Title: PC 20:0_20:3

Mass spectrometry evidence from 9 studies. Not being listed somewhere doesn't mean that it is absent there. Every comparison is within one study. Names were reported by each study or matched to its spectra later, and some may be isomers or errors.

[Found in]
  liver (Mus musculus) | 4 studies
  MCF-7 cells (Homo sapiens) | 1 study
  T-47D cells (Homo sapiens) | 1 study
  A549 cells (Homo sapiens) | 1 study
  liver tumor (Mus musculus) | 1 study
  bone marrow-derived macrophages (Mus musculus) | 1 study
  white adipose tissue (Myotis lucifugus) | 1 study

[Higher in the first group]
  plasma of female mice with experimental autoimmune encephalomyelitis; lauric acid-rich diet vs normal chow, both with vehicle: 12x (n=9)
  bone marrow-derived macrophages from mice; LPS plus IFNγ vs untreated: 1.6x (n=4)
  human MCF-7 breast cancer cells; palbociclib (200 nM, 7 days) vs DMSO: 1.5x (n=4)
  human MCF-7 breast cancer cells; giredestrant plus palbociclib (7 days) vs DMSO: 2.4x (n=4)

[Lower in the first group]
  liver of 8-10 week old male C57BL/6J mice; Fads2 knockout vs wild type: 11x (n=3)
  liver of adult male mice; chronic 10% CCl4 vs olive oil control: 3.1x (n=6)
  liver tumors of male Alb-Cre mice aged 18 months vs livers of male Alb-Cre mice aged 18 months; SART1 knockout liver tumors vs wild type liver, at 18 months: 3.1x (n=3)